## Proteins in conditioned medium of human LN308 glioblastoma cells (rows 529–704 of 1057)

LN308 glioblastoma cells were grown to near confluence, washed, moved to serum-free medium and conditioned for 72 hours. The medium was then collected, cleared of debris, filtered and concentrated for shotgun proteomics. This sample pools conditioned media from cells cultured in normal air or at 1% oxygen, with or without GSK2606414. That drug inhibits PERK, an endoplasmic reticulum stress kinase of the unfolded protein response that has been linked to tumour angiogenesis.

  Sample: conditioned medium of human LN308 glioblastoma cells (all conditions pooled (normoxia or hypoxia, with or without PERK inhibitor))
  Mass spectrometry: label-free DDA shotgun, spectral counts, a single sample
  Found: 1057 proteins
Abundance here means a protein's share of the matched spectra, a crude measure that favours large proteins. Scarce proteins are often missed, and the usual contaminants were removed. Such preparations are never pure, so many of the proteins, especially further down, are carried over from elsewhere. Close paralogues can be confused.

rank	gene_name	accession	abundance (%)	known_location
529	RPL13	P26373	0.042	cytoplasm
530	PIN1	Q13526	0.042	nucleus and cytoplasm
531	TCEA1	P23193	0.042	nucleus
532	IMPDH2	P12268	0.042	cytoplasm and nucleus
533	CNP	P09543	0.042	membrane and melanosome
534	GSR	P00390	0.042	mitochondrion and cytoplasm
535	AHSA1	O95433	0.042	cytoplasm and cytosol
536	DFFA	O00273	0.042	cytoplasm
537	NONO	Q15233	0.042	nucleus and nucleolus
538	DDX5	P17844	0.042	nucleus and nucleolus
539	RDX	P35241	0.042	cell membrane and cytoplasm
540	GOT2	P00505	0.042	mitochondrion and cell membrane
541	GBP1	P32455	0.042	cytoplasmic vesicle membrane and Golgi
542	AIMP1	Q12904	0.042	nucleus and cytoplasm
543	RAB11B	Q15907	0.042	recycling endosome membrane and cytoplasmic vesicle
544	HSPH1	Q92598	0.042	cytoplasm
545	PGM2	Q96G03	0.042	cytoplasm and cytosol
546	RPS13	P62277	0.042	cytoplasm and nucleus
547	CSF1	P09603	0.042	cell membrane and secreted
548	CDC37	Q16543	0.042	cytoplasm
549	PPP1R14B	Q96C90	0.042	cytoplasm
550	ELAVL1	Q15717	0.042	cytoplasm and nucleus
551	SRP14	P37108	0.042	cytoplasm
552	LAMP1	P11279	0.042	lysosome and endosome membrane
553	CDH10	Q9Y6N8	0.042	cell membrane
554	RUVBL1	Q9Y265	0.042	nucleus and nucleoplasm
555	TBCB	Q99426	0.042	cytoplasm and cytoskeleton
556	PACSIN2	Q9UNF0	0.037	cytoplasm and cytoskeleton
557	HDLBP	Q00341	0.037	cytoplasm and nucleus
558	RNASE4	P34096	0.037	secreted
559	SRP9	P49458	0.037	cytoplasm
560	PSMB3	P49720	0.037	cytoplasm and nucleus
561	UBE2K	P61086	0.037	cytoplasm
562	TUBA1B	P68363	0.037	cytoplasm and cytoskeleton
563	ALDOC	P09972	0.037	
564	ARPC4	P59998	0.037	cytoplasm and cytoskeleton
565	RPL15	P61313	0.037	cytoplasm
566	SNRPD3	P62318	0.037	cytoplasm and cytosol
567	RBBP4	Q09028	0.037	nucleus and chromosome
568	CLTA	P09496	0.037	cytoplasmic vesicle membrane and membrane
569	SEC22B	O75396	0.037	endoplasmic reticulum and Golgi
570	APRT	P07741	0.037	cytoplasm
571	LYPLA1	O75608	0.037	cytoplasm and cell membrane
572	PSMD9	O00233	0.037	
573	NHERF1	O14745	0.037	cytoplasm and apical cell membrane
574	DNAJC8	O75937	0.037	nucleus
575	STAU1	O95793	0.037	cytoplasm and rough endoplasmic reticulum
576	APOE	P02649	0.037	secreted and extracellular space
577	GALNT2	Q10471	0.037	Golgi and secreted
578	QSOX2	Q6ZRP7	0.037	membrane and secreted
579	DNAJC9	Q8WXX5	0.037	nucleus and cytoplasm
580	ENOPH1	Q9UHY7	0.037	cytoplasm and nucleus
581	COPG1	Q9Y678	0.037	cytoplasm and Golgi
582	P4HB	P07237	0.037	endoplasmic reticulum and melanosome
583	SMS	P52788	0.037	
584	H3-7	Q5TEC6	0.037	nucleus and chromosome
585	CUTA	O60888	0.037	
586	VASN	Q6EMK4	0.037	membrane and secreted
587	FARSB	Q9NSD9	0.037	cytoplasm
588	PAPSS1	O43252	0.037	
589	DDAH2	O95865	0.037	cytoplasm and mitochondrion
590	ANXA6	P08133	0.037	cytoplasm and melanosome
591	RALA	P11233	0.037	cell membrane and cleavage furrow
592	B4GALT1	P15291	0.037	Golgi and cell membrane
593	CSTF2	P33240	0.037	nucleus
594	MANF	P55145	0.037	secreted and endoplasmic reticulum
595	PSMC1	P62191	0.037	cytoplasm and nucleus
596	RPS28	P62857	0.037	cytoplasm and cytosol
597	SF3B2	Q13435	0.037	nucleus
598	BLMH	Q13867	0.037	cytoplasm and cytoplasmic granule
599	GALNT7	Q86SF2	0.037	Golgi
600	ST13P4	Q8IZP2	0.037	cytoplasm
601	SIL1	Q9H173	0.037	endoplasmic reticulum
602	ETF1	P62495	0.037	cytoplasm
603	CDV3	Q9UKY7	0.037	cytoplasm
604	UBE2V2	Q15819	0.037	
605	PFDN6	O15212	0.037	
606	EIF3G	O75821	0.037	cytoplasm and nucleus
607	SNRPB	P14678	0.037	cytoplasm and cytosol
608	RPS16	P62249	0.037	cytoplasm and nucleus
609	PFDN2	Q9UHV9	0.037	nucleus and cytoplasm
610	RPS27A	P62979	0.037	cytoplasm and nucleus
611	MYDGF	Q969H8	0.037	secreted and endoplasmic reticulum
612	DAZAP1	Q96EP5	0.037	cytoplasm and nucleus
613	SNU13	P55769	0.031	nucleus and nucleolus
614	FUS	P35637	0.031	nucleus
615	GBE1	Q04446	0.031	
616	CTSC	P53634	0.031	lysosome
617	VEGFC	P49767	0.031	secreted
618	HNRNPM	P52272	0.031	nucleus and nucleolus
619	SH3BGRL3	Q9H299	0.031	cytoplasm and cytosol
620	RPL18	Q07020	0.031	cytoplasm and cytosol
621	PRNP	P04156	0.031	cell membrane and Golgi
622	NANS	Q9NR45	0.031	
623	NSFL1C	Q9UNZ2	0.031	nucleus and Golgi
624	LAP3	P28838	0.031	cytoplasm
625	SNX3	O60493	0.031	early endosome and cytoplasmic vesicle
626	NUDT21	O43809	0.031	nucleus and cytoplasm
627	SUSD5	O60279	0.031	membrane
628	PFDN1	O60925	0.031	
629	CAPNS1	P04632	0.031	cytoplasm and cell membrane
630	ENSA	O43768	0.031	cytoplasm
631	SORD	Q00796	0.031	mitochondrion and cell projection
632	FAM50A	Q14320	0.031	nucleus
633	NACA	Q13765	0.031	cytoplasm and nucleus
634	PHPT1	Q9NRX4	0.031	cytoplasm
635	NUDC	Q9Y266	0.031	cytoplasm and cytoskeleton
636	IL6	P05231	0.031	secreted
637	MAT2B	Q9NZL9	0.031	
638	COPS4	Q9BT78	0.031	cytoplasm and nucleus
639	PFDN5	Q99471	0.031	nucleus and cytoplasm
640	PSMB7	Q99436	0.031	cytoplasm and nucleus
641	CAPRIN1	Q14444	0.031	cytoplasm and cytoplasmic ribonucleoprotein granule
642	ERP29	P30040	0.031	endoplasmic reticulum and melanosome
643	SARNP	P82979	0.031	nucleus
644	UROD	P06132	0.031	cytoplasm and cytosol
645	AIMP2	Q13155	0.031	cytoplasm and cytosol
646	TXNDC12	O95881	0.031	endoplasmic reticulum
647	UBAP2L	Q14157	0.031	nucleus and chromosome
648	EWSR1	Q01844	0.031	nucleus and cytoplasm
649	PSMD4	P55036	0.031	
650	CARS1	P49589	0.031	cytoplasm
651	ADSL	P30566	0.031	
652	GAA	P10253	0.031	lysosome
653	GUSB	P08236	0.031	lysosome
654	BAG3	O95817	0.031	nucleus and cytoplasm
655	CSDE1	O75534	0.031	cytoplasm and stress granule
656	MTAP	Q13126	0.031	cytoplasm and nucleus
657	OTUB1	Q96FW1	0.031	cytoplasm
658	PCSK5	Q92824	0.031	secreted and endomembrane system
659	FAT1	Q14517	0.031	cell membrane and nucleus
660	NPEPPS	P55786	0.031	cytoplasm and cytosol
661	TYMP	P19971	0.031	
662	GNAI3	P08754	0.031	cytoplasm and cell membrane
663	ITGAV	P06756	0.031	cell membrane and cell junction
664	NPM1	P06748	0.031	nucleus and nucleolus
665	SSB	P05455	0.031	nucleus
666	CPD	O75976	0.031	cell membrane
667	EIF5B	O60841	0.031	cytoplasm
668	SGTA	O43765	0.031	cytoplasm and nucleus
669	PSMC6	P62333	0.031	cytoplasm and nucleus
670	PLBD2	Q8NHP8	0.031	lysosome
671	ALDH16A1	Q8IZ83	0.031	
672	DCTPP1	Q9H773	0.031	mitochondrion and nucleus
673	RAB7A	P51149	0.031	cytoplasmic vesicle and phagosome membrane
674	PGM3	O95394	0.031	
675	SEC14L2	O76054	0.031	cytoplasm and nucleus
676	ATOX1	O00244	0.031	
677	SEPTIN9	Q9UHD8	0.031	cytoplasm and cytoskeleton
678	HNRNPH1	P31943	0.031	nucleus and nucleoplasm
679	HLA-C	P10321	0.031	cell membrane and endoplasmic reticulum
680	BMP1	P13497	0.031	Golgi and secreted
681	SCP2	P22307	0.031	peroxisome and cytoplasm
682	JPT2	Q9H910	0.031	cytoplasm and nucleus
683	PSMA5	P28066	0.031	cytoplasm and nucleus
684	MYG1	Q9HB07	0.031	nucleus and nucleoplasm
685	PSMB5	P28074	0.031	cytoplasm and nucleus
686	RPL23A	P62750	0.031	cytoplasm and nucleus
687	RPL38	P63173	0.031	cytoplasm
688	PSPH	P78330	0.031	cytoplasm and cytosol
689	RPLP1	P05386	0.031	
690	SUMO2	P61956	0.031	nucleus and pml body
691	MUC5AC	P98088	0.031	secreted
692	PCDHB2	Q9Y5E7	0.031	cell membrane
693	THRAP3	Q9Y2W1	0.031	nucleus and nucleoplasm
694	NAGK	Q9UJ70	0.031	
695	EPS15L1	Q9UBC2	0.031	cell membrane and nucleus
696	CDKN2AIP	Q9NXV6	0.031	nucleus and nucleoplasm
697	TPD52L2	O43399	0.026	
698	LMNB2	Q03252	0.026	nucleus
699	PSMD11	O00231	0.026	nucleus and cytoplasm
700	EIF1AY	O14602	0.026	cytoplasm
701	ARPC2	O15144	0.026	cytoplasm and cytoskeleton
702	PGM1	P36871	0.026	cytoplasm
703	UNC5C	O95185	0.026	cell membrane and cell surface
704	IFI16	Q16666	0.026	nucleus and cytoplasm